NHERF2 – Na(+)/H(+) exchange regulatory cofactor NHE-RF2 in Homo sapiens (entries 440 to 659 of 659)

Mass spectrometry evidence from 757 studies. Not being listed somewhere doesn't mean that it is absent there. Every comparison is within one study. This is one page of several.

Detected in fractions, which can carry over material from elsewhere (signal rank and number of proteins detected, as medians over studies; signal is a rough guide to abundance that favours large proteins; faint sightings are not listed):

SK-N-AS cells, plasma membrane; #860 of 4400 (1 study)
MCF10A cells, extracellular vesicles; #600 of 2100 (1 study)
ascites, extracellular vesicles; #750 of 2900 (1 study)
NLF cells, plasma membrane; #910 of 4300 (1 study)
HEK293T cells, lysosomes; #740 of 2700 (1 study)
umbilical vein endothelial cells, mitochondria; #790 of 2900 (1 study)
amniotic fluid, extracellular vesicles; #890 of 3400 (2 studies, 430 to 1300)
angular gyrus, sarkosyl-insoluble fraction; #1500 of 7500 (1 study)
HEK293 cells, mitochondria; #1500 of 6900 (3 studies, 740 to 1900)
Jurkat cells, extracellular vesicles; #1300 of 4600 (1 study)
RPE1 cells, chromatin; #1300 of 4600 (1 study)
fibroblasts, nucleus; #1700 of 6600 (1 study)
fibroblasts, nucleus (Homo sapiens with Murine respirovirus); #1700 of 6600 (1 study)
LS1034 cells, culture medium; #1600 of 5700 (1 study)
fibroblasts, organelles (Homo sapiens with Murine respirovirus); #1700 of 6700 (1 study)
fibroblasts, organelles; #1900 of 6700 (1 study)
glioblastoma cells, mitochondria-associated membranes; #2100 of 7500 (1 study)

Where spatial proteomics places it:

plasma membrane; U2OS cells, Flp-In 293 cells, MRC-5 cells, fibroblasts, HFFF2 cells, SGBS preadipocytes, iNeurons, CFBE41o- cells

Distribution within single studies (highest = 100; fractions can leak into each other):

prostate cancer cell lines 100, ovary cancer cell lines 75, pancreas cancer cell lines 72, endometrium cancer cell lines 71, down to haematopoietic and lymphoid cancer cell lines 14
HBMEC/ciB cells plasma membrane 100, hCMEC/D3 cells plasma membrane 85, HBMEC/ciB cells crude membranes 53, hCMEC/D3 cells crude membranes 49
SK-BR-3 cells 100, LCC2 cells 66, HCC1954 cells 41, HCC1937 cells 39, down to BT-549 cells 25
HCC1419 cells 100, T47D cells 88, CAL-51 cells 73, MDA-MB-157 cells 73, down to BT-20 cells 47
SUM185PE cells 100, MDA-MB-453 cells 80, HCC1599 cells 66, MDA-MB-231 cells 59, down to BT-549 cells 40
foreskin fibroblasts 100, induced pluripotent stem cells 37, embryoid bodies 32
HT-29 cells 100, RKO cells 34, induced pluripotent stem cells 25
foreskin fibroblasts 100, embryoid bodies 38, embryonic stem cells 33
foreskin fibroblasts 100, embryoid bodies 38, embryonic stem cells 37
ME-1 cells 100, SET-2 cells 50, SKM-1 cells 33, OCI-AML3 cells 29, down to Mono-Mac-6 cells 8
A375 cells 100, RPMI-7951 cells 83, SH-4 cells 32, G-361 cells 28, down to SK-MEL-1 cells 5
SUP-B15 cells 100, A3 cells 81, ALL-PO cells 81, 697 cells 81, down to Kasumi-10 cells 9
SU.86.86 cells 100, TT cells 48, KYSE-270 cells 25, COR-L24 cells 6
lung alveoli 100, mature scar 13
HUVEC 100, iPSC-derived endothelial cells 23, induced pluripotent stem cells 10
CAL-33 cells 100, HEK293T cells 57, SK-N-AS cells 25, Jurkat cells 11
white adipose tissue 100, stromal vascular fraction 96, adipocytes 28
RPE1 cells 100, HCT116 cells 42, U2OS cells 37, HEK293T cells 31
SNU-387 cells 100, SNU-182 cells 56, PH5CH hepatocytes 45, HLF cells 42, down to HLE cells 3
MCF7 cells 100, SK-MEL-147 cells 54, BLM cells 36, LPS141 cells 29, down to A431 cells 8
cancer-associated fibroblasts culture medium 100, colorectal cancer cell lines culture medium 74, lung cancer cell lines culture medium 61, pancreatic cancer cell lines culture medium 54
MIA PaCa-2 cells 100, SW1990 cells 71, AsPC-1 cells 46, HPAC cells 20, down to Panc 10.05 cells 9
MCF7 cells 100, A549 cells 97, GAMG cells 70, LNCaP cells 56, down to Jurkat cells 4
SNU-387 cells 100, SNU-182 cells 56, PH5CM-LTb1 cells 49, PH5CH cells 44, down to HLE cells 3
NCI-H1437 cells culture medium 100, NCI-H1975 cells culture medium 36, NCI-H23 cells culture medium 26
GIN31 cells 100, GIN28 cells 31, GIN8 cells 18, astrocytes 15
GIN31 cells membranes 100, GIN28 cells membranes 45, GIN8 cells membranes 31, astrocytes membranes 16
pancreatic stellate cells 100, PANC-1 and stellate cell co-culture 26, PANC-1 cells 25
MDA-MB-231 cells 100, BT-549 cells 5, MCF10A cells 4
fractions of MDA-MB-231 cells: small extracellular vesicles 100, large extracellular vesicles 99, motile vesicles 40, blebbisomes 39

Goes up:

human 22Rv1 prostate cancer cells vs human RWPE-1 benign prostate epithelial cells; 22Rv1 prostate cancer cells vs benign RWPE-1 cells, both in MEM: 3× (n=3)
human A1847 ovarian cancer cells; dBET6-resistant vs parental: 1.5× (n=4)
human A673 Ewing sarcoma cells with doxycycline-inducible EWSR1-FLI1 shRNA; doxycycline-induced EWSR1-FLI1 knockdown vs untreated: 1.6× (n=3)
human stem cell-derived lung alveolar type II epithelial cells; nsp15 K290A EndoU mutant vs wild-type SARS-CoV-2 (72 h): 1.6× (n=3)
extracellular vesicles isolated from human amniotic fluid; term vs second trimester gestation: 3.7× (n=6)
human ASC/TERT1 adipose-derived mesenchymal stem cells carrying an empty vector; osteogenic induction for 14 days vs growth medium (day 0), mock control cells: 1.5× (n=3)
brain tissue from human donors; c9+FTLD-TDP vs healthy control: 1.7× (n=10)
primary normal human bronchial epithelial cells (NHBE) grown in culture; SARS-CoV-2 infection vs mock, both vehicle-treated: 1.6× (n=6)
FACS-sorted erythroid cells from in vitro differentiation of human CD34+ hematopoietic stem and progenitor cells; polychromatophilic stage vs late basophilic stage: 31× (n=4)
microdissected parenchymal regions of pancreas from pancreatic ductal adenocarcinoma patients; neoplastic parenchyma vs histologically healthy acinar parenchyma: 2.5× (n=9)
hepatic progenitor cells (day 9 of differentiation) derived from human embryonic stem cells; HNF4A DNA-binding domain deletion vs wild type, at day 9: quantified only in Day 9 DBD mutant (n=4)
human HT-29 colorectal adenocarcinoma cells; 50 µM mitragynine (24 h) vs DMSO vehicle: 1.5× (n=5)
human iPSC-derived endothelial cells vs human induced pluripotent stem cells; iPSC-derived endothelial cells (day 21) vs undifferentiated iPSCs: 2.4× (n=3)
human Ff-I01 iPSCs differentiated into hepatocyte-like cells in 2D culture; day 7 of differentiation vs day 0 iPSCs: 2× (n=3)
human Ff-I01 iPSCs differentiated into hepatocyte-like cells in 2D culture; day 9 of differentiation vs day 0 iPSCs: 1.3× (n=3)
human Ff-I01 iPSCs differentiated into hepatocyte-like cells in 2D culture; day 21 of differentiation vs day 0 iPSCs: 1.8× (n=3)
human K029A melanoma cells; chronic BRAF-inhibitor resistant vs parental, both DMSO-treated: 8.9× (n=3)
immortalized human KM155C25 skeletal muscle satellite cells; differentiation day 3 (72 h) vs proliferating myoblasts (day -1): 1.4× (n=3)
immortalized human KM155C25 skeletal muscle satellite cells; differentiation day 4 (96 h) vs proliferating myoblasts (day -1): 1.5× (n=3)
human LNCaP prostate cancer cells vs human RWPE-1 benign prostate epithelial cells; LNCaP prostate cancer cells vs benign RWPE-1 cells, both in MEM: 4.1× (n=3)
human LNCaP cells grown in charcoal-stripped serum medium; 10 nM R1881 vs ethanol vehicle: 1.6× (n=3)
human MDA-MB-231 breast cancer cells; palbociclib (7 days) vs DMSO, in serum-containing medium: 1.4× (n=2)
human MDA-MB-231 breast cancer cells; palbociclib (7 days) vs DMSO, serum-free medium for the last 24 h: 1.4× (n=3)
serum-free culture medium of human MDA-MB-231 breast cancer cells; palbociclib (7 days) vs DMSO: 1.4× (n=3)
human MDA-MB-231 breast cancer cells vs human MCF-10A breast epithelial cells; MDA-MB-231 triple-negative breast cancer cells vs non-tumorigenic MCF-10A cells: 20× (n=9)
human MDA-MB-231 triple-negative breast cancer cells; radioresistant vs parental (radiosensitive): 2.2× (n=3)
human OCI-Ly8 diffuse large B cell lymphoma cells; DOT1L inhibitor plus EZH2 inhibitor vs DMSO: quantified only in Combination (n=4)
human PaTu-8988T pancreatic cancer cells; 5 uM brequinar (24 h) vs DMSO: 1.4× (n=3)
human PC3 prostate cancer cells vs human RWPE-1 benign prostate epithelial cells; PC3 prostate cancer cells vs benign RWPE-1 cells, both in MEM: 12× (n=3)
human induced pluripotent stem cell-derived retinal pigment epithelium monolayers; 48 h after enzymatic dissociation vs undissociated monolayer: 1.3× (n=3)
human SH-SY5Y neuroblastoma cells; FT671 vs DMSO, undifferentiated: 2.2× (n=3)
human SUM159 breast cancer cells; MZ1-resistant vs parental: 2.2× (n=4)
intact dorsal forebrain-enriched telencephalic organoids grown from human H9 embryonic stem cells; day 90 vs day 60: 1.3× (n=3)
human U251 glioblastoma cells; 10 µM ALGERNON (72 h) vs untreated: 1.6× (n=3)
primary human umbilical vein endothelial cells (HUVEC); 1 mM glyoxal (48 h) vs untreated: 1.9× (n=4)
human umbilical vein endothelial cells (HUVEC) cultured under flow or static conditions; laminar shear stress vs static: 3.1× (n=4)
human umbilical vein endothelial cells (HUVEC) cultured under flow or static conditions; laminar vs oscillatory shear stress: 3× (n=4)
human VCaP prostate cancer cells after 2 days in hormone-deprived medium; 1 nM R1881 for 28 h vs DMSO: 2.1× (n=3)

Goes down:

human 1BR3-hTERT immortalized fibroblasts; 6 Gy irradiation (48 h) vs untreated, in PBRM1 knockout cells: 1.5× (n=2)
human 22Rv1 prostate cancer cells; PeS-9 (4 µM, 48 h) vs DMSO vehicle: 1.7× (n=3)
adrenal gland tissue from children; adrenocortical tumour vs normal adrenal tissue: 2.5× (n=32)
normal human dermal fibroblasts cultured in vitro; conversion into adipocyte-like cells vs non-converted fibroblasts: 8.6× (n=6)
esophageal biopsies from humans; Barrett's esophagus vs normal esophagus: 2.7× (n=5)
human GSC456 glioblastoma stem cells; YRDC knockdown vs control knockdown, both in high threonine medium: 1.5× (n=4)
human HCC827 lung adenocarcinoma cells; gefitinib-resistant HCC827/GR vs parental HCC827: 2× (n=3)
human HEK293 cells; COX6B1 knockout vs wild type: 1.6× (n=3)
human HEK293T cells; chronic heat stress 39 °C for 1 day vs 37 °C, wild type: 1.9× (n=3)
human HEK293T cells; chronic heat stress 39 °C for 1 day vs 37 °C, Hsp90α knockout: 1.7× (n=3)
human HEK293T cells; chronic heat stress 39 °C for 4 days vs 37 °C, Hsp90α knockout: 1.5× (n=3)
human HEK293T cells; chronic heat stress 39 °C for 1 day vs 37 °C, Hsp90β knockout: 1.7× (n=3)
human HEK293T cells; chronic heat stress 39 °C for 4 days vs 37 °C, Hsp90β knockout: 1.5× (n=3)
human HEK293T cells; MLN4924 vs DMSO in complete medium: 1.7× (n=4)
human HEK293T cells; MARCHF6 knockout vs non-targeting control: 1.5× (n=3)
human HFFF-TERT fibroblasts, cell-surface glycoprotein enrichment; vaccinia virus infection (18 h) vs mock: 2× (n=2)
human HT-1080 fibrosarcoma cells; RSL3 vs vehicle (DMSO): 1.5× (n=3)
human Huh7 hepatoma cells; SARS-CoV infection (24 h) vs mock: 1.4× (n=3)
H9 human embryonic stem cells differentiating into induced neurons by NGN2 induction; day 1 vs day 0 of neuronal differentiation: 2.1× (n=2)
H9 human embryonic stem cells differentiating into induced neurons by NGN2 induction; day 2 vs day 0 of neuronal differentiation: 2.2× (n=2)
H9 human embryonic stem cells differentiating into induced neurons by NGN2 induction; day 4 vs day 0 of neuronal differentiation: 4× (n=2)
H9 human embryonic stem cells differentiating into induced neurons by NGN2 induction; day 6 vs day 0 of neuronal differentiation: 6.3× (n=2); this study has 3 more such comparisons
human iPSC-derived cells carrying doxycycline-inducible NGN2, cultured feeder-free; day 7 of neuronal induction vs undifferentiated iPSCs: 4.2× (n=3)
human iPSC-derived cells carrying doxycycline-inducible NGN2, cultured feeder-free; day 14 of neuronal induction vs undifferentiated iPSCs: 1.8× (n=3)
small extracellular vesicles from the supernatant of human iPSC-derived astrocytes; TNFα and IL-1β stimulation (14 days) vs unstimulated: 2.6× (n=5)
human KOLF2.1J iPSCs differentiated into neurons in culture; day 3 of neuronal differentiation vs undifferentiated iPSCs: quantified only in day 0 (n=5)
human KOLF2.1J iPSCs differentiated into neurons in culture; day 7 of neuronal differentiation vs undifferentiated iPSCs: quantified only in day 0 (n=5)
human KOLF2.1J iPSCs differentiated into neurons in culture; day 10 of neuronal differentiation vs undifferentiated iPSCs: 5.4× (n=5)
human KOLF2.1J iPSCs differentiated into neurons in culture; day 14 of neuronal differentiation vs undifferentiated iPSCs: 2.9× (n=5)
human KOLF2.1J iPSCs differentiated into neurons in culture; day 21 of neuronal differentiation vs undifferentiated iPSCs: 2.2× (n=5)
human iPSC-derived (KOLF2.1J) neurons differentiated for 21 days; HSV-1 (MOI 0.1, 5 days) vs mock infection: 2.7× (n=3)
human iPSC-derived (KOLF2.1J) neurons differentiated for 21 days; HSV-1 (MOI 1, 5 days) vs mock infection: 4× (n=3)
human Ff-I01 iPSCs differentiated into hepatocyte-like cells in 2D culture; day 13 of differentiation vs day 0 iPSCs: 1.6× (n=3)
human jejunal enteroids derived from adult stem cells; apical-out suspension culture vs Matrigel culture, both in differentiation medium for 6 days: 3.4× (n=4)
lysosomes isolated by Lyso-IP from human K562 CRISPRi cells (total lysosomal extract); ATP6V1E1 knockdown vs non-targeting control: 2.1× (n=3)
adjacent non-tumour kidney tissue from patients with chromophobe renal cell carcinoma; chromophobe renal cell carcinoma tumour vs adjacent healthy kidney tissue: quantified only in healthy kidney (n=10)
kidney organoids differentiated from human induced pluripotent stem cells; day 34 vs day 22 of differentiation: 4.2× (n=3)
liver tissue from patients with hepatocellular carcinoma; hepatocellular carcinoma tumor vs adjacent non-tumor tissue: 2.7× (n=124)
liver tissue of hepatocellular carcinoma patients; hepatocellular carcinoma tumor vs matched adjacent non-tumor tissue: 2.3× (n=8)
formalin-fixed paraffin-embedded liver tissue from patients with hepatocellular carcinoma; lymphocyte-rich hepatocellular carcinoma vs adjacent normal tissue: 1.6× (n=13)
RIPA-soluble protein fraction of human liver tissue; severe alcohol-related hepatitis vs healthy liver: 1.6× (n=11)
RIPA-insoluble protein fraction of human liver tissue; severe alcohol-related hepatitis vs healthy liver: 2.4× (n=11)
human LNCaP prostate cancer cells grown as 3D organoids in matrix; bicalutamide-resistant vs parental: 1.6× (n=4)
human LNCaP cells; compound T (48 h) vs DMSO: 2× (n=3)
lung tissue biopsies from adult patients; idiopathic pulmonary fibrosis vs control: 2.5× (n=11)
lung tissue of non-small cell lung cancer patients; lung tumor vs normal tumor-adjacent tissue: 4.8× (n=25)
early-stage non-small cell lung cancer tumours; squamous cell carcinoma vs adenocarcinoma: 1.4× (n=32)
early-stage non-small cell lung cancer tumours; large cell carcinoma vs adenocarcinoma: 1.4× (n=22)
early-stage non-small cell lung cancer tumours; large cell neuroendocrine carcinoma vs adenocarcinoma: 1.3× (n=10)
primary non-small cell lung tumours from patients; squamous cell carcinoma vs adenocarcinoma: 2.5× (n=24)
human MCF-7 breast cancer cells; FGF4 (24 h) vs control: 1.7× (n=3)
human MCF7 breast cancer cells; long-term estrogen deprivation vs parental regular medium: 1.9× (n=3)
extracellular vesicles secreted by human MOLM-14 acute myeloid leukemia cells; 100 nM crenolanib vs DMSO control: 2× (n=3)
extracellular vesicles secreted by human MOLM-14 acute myeloid leukemia cells; 10 nM crenolanib plus 50 nM HPI-1 vs DMSO control: 1.7× (n=3)
human PC-3 prostate cancer cells; long-term zinc treatment vs untreated: 2.6× (n=3)
human ReNcell neural stem cells differentiated into neurons; day 3 vs day 0 of neuronal induction, 2D culture: 1.5× (n=2)
human ReNcell neural stem cells differentiated into neurons; day 8 vs day 0 of neuronal induction, 2D culture: 1.3× (n=2)
human ReNcell neural stem cells differentiated into neurons; day 18 vs day 0 of neuronal induction, 3D culture: 1.4× (n=2)
in vitro differentiated human SGBS adipocytes; 10 µM TBBPA vs DMSO (8 days): 1.9× (n=4)
human SH-SY5Y neuroblastoma cells; differentiated vs undifferentiated, wild type: 2.3× (n=3)
human SH-SY5Y neuroblastoma cells; differentiation for 10 days vs undifferentiated, wild type: 1.5× (n=3)
human SKBR3 cells; 10-fold excess cysteine vs complete medium (24 h): 1.5× (n=3)
full-thickness skin biopsies from leg wounds of healthy older adults; 7 days after wounding vs 1 day after wounding: 1.4× (n=14)
human THP-1 cells; Semliki Forest virus infection vs mock: 2.1× (n=4)
human naive pluripotent stem cells differentiated in 2D culture toward trophectoderm; 2% DMSO vs N2B27 medium without DMSO: 2.5×
human UM-Chor1 chordoma cells expressing Cas9; TBXT-inhibiting DARPin D4 vs control DARPin E3_5, both with IGFBP3 knockout: 1.8× (n=3)

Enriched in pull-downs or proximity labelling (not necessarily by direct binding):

anti-FLAG pull-downs from human 293GP cells; FLAG-RSK3 pull-down vs empty FLAG vector pull-down: quantified only in FLAG-RSK3 (n=3)
glutathione-Sepharose pull-downs from human 293T cell lysate; GST-Spike tail (1237-1273) pull-down vs GST alone: 530× (n=3)
streptavidin pull-downs from human A2780 ovarian cancer cells expressing mycBirA*; mycBirA*-Rab11a vs mycBirA* alone: quantified only in Rab11a (n=4)
streptavidin pull-downs from human cultured cells expressing BirA*-Flag fusions; PHB2-BirA*-Flag pull-down vs BirA*-Flag alone: 31× (n=3)
streptavidin pull-downs from human Flp-In T-REx HEK293 cells expressing BirA* fusion proteins, treated with tetracycline and biotin; EPHB6-BirA*-FLAG pull-down vs YFP-BirA*-FLAG control: 5.4× (n=3)
streptavidin pull-downs of biotinylated proteins from human HEK293 cells; APEX2-CFTR WT pull-down vs non-transfected cells: quantified only in APEX2-CFTR WT (n=3)
streptavidin pull-downs of biotinylated proteins from human HEK293 cells; TurboID-CFTR WT pull-down vs non-transfected cells: quantified only in TurboID-CFTR WT (n=4)
endogenous immunopurifications from human HEK293A cells; YAP1 antibody IP in parental cells vs YAP1 antibody IP in YAP1 knockout cells: 24× (n=3)
anti-streptavidin peptide pull-downs from human HEK293T cell lysate; wild-type SNX17 C-terminal peptide pull-down vs L470G mutant peptide pull-down: 6.8× (n=3)
anti-FLAG pull-downs from human umbilical vein endothelial cells (HUVECs) transduced with adenovirus; FLAG-TAZ S89A pull-down vs GFP control pull-down: 19× (n=3)
anti-FLAG pull-downs from human umbilical vein endothelial cells (HUVECs) transduced with adenovirus; FLAG-YAP S127A pull-down vs GFP control pull-down: 57× (n=3)
streptavidin BioID pull-downs from human LX-2 hepatic stellate cells; BirA-YAP pull-down vs BirA empty: quantified only in BirA-YAP (n=3)
streptavidin BioID pull-downs from human LX-2 hepatic stellate cells; BirA-TAZ pull-down vs BirA empty: quantified only in BirA-TAZ (n=3)
GFP-Trap pull-downs from human PC3 prostate cancer cells; GFP-PODXL wild type pull-down vs GFP alone: 79× (n=3)
GFP-Trap pull-downs from human PC3 prostate cancer cells; GFP-PODXL 4K>R pull-down vs GFP alone: 30× (n=3)
GFP-Trap pull-downs from human PC3 prostate cancer cells sorted by surface PODXL; high-surface GFP-PODXL pull-down vs GFP alone: 58× (n=3)
streptavidin pull-downs of biotin-phenol-labeled proteins from human UW228 medulloblastoma cells expressing FRS2 fusions; FRS2-APEX2 pull-down vs FRS2-mNeonGreen no-APEX control, in serum-free medium: 2.7× (n=3)

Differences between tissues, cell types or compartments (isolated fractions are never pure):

Homo sapiens; primary adipocytes vs stromal vascular fraction: 2.9× lower (n=7)
guanidine-HCl extracts of thoracic aortic aneurysm tissue from patients; heparin cation exchange peak vs protein extract: quantified only in CEX heparin peak (n=4)
extracellular vesicles isolated by density gradient from postmortem brain tissue of individuals with Alzheimer's disease; density fraction 4 (endo-lysosomal-enriched EVs) vs fraction 1 (plasma membrane-enriched EVs): 2× higher (n=8)
extracellular vesicles isolated by density gradient from postmortem brain tissue of individuals with Alzheimer's disease; density fraction 7 (mitochondria-enriched EVs) vs fraction 4 (endo-lysosomal-enriched EVs): 4.4× lower (n=8)
extracellular vesicles isolated by density gradient from postmortem brain tissue of individuals with Alzheimer's disease; density fraction 8 vs fraction 1: 3.8× lower (n=5)
cortical brain tissue of healthy adult humans; isolated cerebral vessels vs bulk cortical tissue: 5.5× higher (n=4)
Homo sapiens; cultured fibroblasts vs cultured keratinocytes: 6.4× higher (n=5)
laser-capture microdissected formalin-fixed lung tissue from humans; epithelium overlying fibroblastic foci vs IPF alveoli: 3.8× lower (n=11)
Homo sapiens; fibroblastic focus vs adjacent alveoli: 6.8× lower (n=6)
laser-capture microdissected formalin-fixed lung tissue from humans; fibroblastic foci vs IPF alveoli: 38× lower (n=12)
Homo sapiens; fibroblasts vs iPSCs: 2.3× higher (n=3)
Homo sapiens; foreskin fibroblasts vs H9 embryonic stem cells: 3× higher (n=3)
Homo sapiens; foreskin fibroblasts vs HS980 embryonic stem cells: 2.6× higher (n=3)
Homo sapiens foreskin fibroblasts; nuclear vs cytoplasmic fraction, mock-infected: 2.2× higher (n=3)
Homo sapiens HBMEC/ciB cells; plasma membrane vs crude membrane in HBMEC/ciB cells: 1.8× higher (n=3)
Homo sapiens hCMEC/D3 cells; plasma membrane vs crude membrane in hCMEC/D3 cells: 1.7× higher (n=3)
Homo sapiens HEK293F cells; nuclear fraction vs cytoplasmic fraction: 2.3× higher (n=4)
Homo sapiens; hepatic stellate cells vs hepatocytes: 4.9× lower (n=3)
Homo sapiens; HepG2 cells vs PH5CH hepatocytes: 3× lower (n=3)
Homo sapiens; HT-29 cells vs iPSCs: 4× higher (n=3)
Homo sapiens; HUVECs vs iPSCs: 9.2× higher (n=3)
extracellular vesicles from conditioned medium of human Jurkat cells; 100,000 g pellet vs 10,000 g pellet: 2.6× higher (n=3)
Homo sapiens; KURAMOCHI vs NIHOVCAR3 cells: 1.7× higher (n=6)
Homo sapiens; KURAMOCHI vs CAOV3 cells: 5.2× higher (n=6)
extracellular vesicles from human MDA-MB-231 breast cancer cells; MoVes vs small EVs: 2.4× lower (n=3)
human neural stem cells; nucleus vs whole cell input: 2.2× higher (n=4)
human neural stem cells; nucleus vs cytosol: 3.4× higher (n=4)
Homo sapiens; PC3 vs 22RV1 cells, both vehicle controls in full medium: 1.6× higher (n=2)
Homo sapiens; RKO cells vs iPSCs: 1.4× higher (n=3)
human SW480 colorectal cancer cells; small extracellular vesicles vs cell lysate: quantified only in SW480 sEV (n=3)
human SW480 colorectal cancer cells; large extracellular vesicles vs cell lysate: quantified only in SW480 lEV (n=3)
human SW620 colorectal cancer cells; small extracellular vesicles vs cell lysate: quantified only in SW620 sEV (n=3)
human SW620 colorectal cancer cells; large extracellular vesicles vs cell lysate: quantified only in SW620 lEV (n=3)
Homo sapiens; fibroblast-like synoviocytes vs mesenchymal stromal cells: 2.7× lower (n=5)
Homo sapiens trophectoderm stem cells; extracellular vesicles vs whole cell lysate: quantified only in EVs (n=6)
laser-microdissected formalin-fixed post-mortem human brain tissue; white matter vs cortex in control brain: 2.4× higher (n=3)

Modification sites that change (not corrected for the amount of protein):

S183 phosphorylation (Q15599): human retinal pigment epithelial cells; USP7 inhibitor (2 h) vs untreated: 1.3× higher (n=3)
S183 phosphorylation (Q15599): human retinal pigment epithelial cells; okadaic acid vs untreated: 1.3× higher (n=3)
S280 phosphorylation (Q15599): human NCI-H358 lung cancer cells; MRTX1257 (24 h) vs DMSO: 1.7× higher (n=4)
S280 phosphorylation (Q15599): human OVCAR-8 ovarian cancer cells; brigatinib (2.5 µM, 24 h) vs untreated: 1.8× lower (n=3)
S280 phosphorylation (Q15599): human pancreatic ductal adenocarcinoma cells; copanlisib (24 h) vs vehicle control (24 h): 1.6× lower (n=3)
S303 phosphorylation (Q15599): human 5637 bladder cancer cells; hypoxia and glucose deprivation vs normoxia and glucose-replete: 1.9× lower (n=3)
S303 phosphorylation (Q15599): human MIA PaCa-2 pancreatic cancer cells; MRTX1257 (24 h) vs DMSO: 1.9× lower (n=4)
S303 phosphorylation (Q15599): human MIA PaCa-2 cells; 10% serum (10 min) vs untreated: 2.5× lower (n=4)
S303 phosphorylation (Q15599): human retinal pigment epithelial cells; USP7 inhibitor (2 h) vs untreated: 1.3× higher (n=3)
S303 phosphorylation (Q15599): human retinal pigment epithelial cells; USP7 inhibitor (4 h) vs untreated: 1.4× higher (n=2)
S303 phosphorylation (Q15599): human retinal pigment epithelial cells; okadaic acid vs untreated: 1.7× higher (n=3)
S303 phosphorylation (Q15599): human U251 glioblastoma cells; 10 µM ALGERNON (72 h) vs untreated: 3× higher (n=4)
S43 phosphorylation (Q15599): human PANC-1 pancreatic carcinoma cells; vvDD-IL2 vaccinia virus infection vs mock: 1.5× lower (n=4)
S43 phosphorylation (Q15599): human retinal pigment epithelial cells; USP7 inhibitor (2 h) vs untreated: 1.3× higher (n=3)
S43 phosphorylation (Q15599): human retinal pigment epithelial cells; USP7 inhibitor (4 h) vs untreated: 1.3× higher (n=2)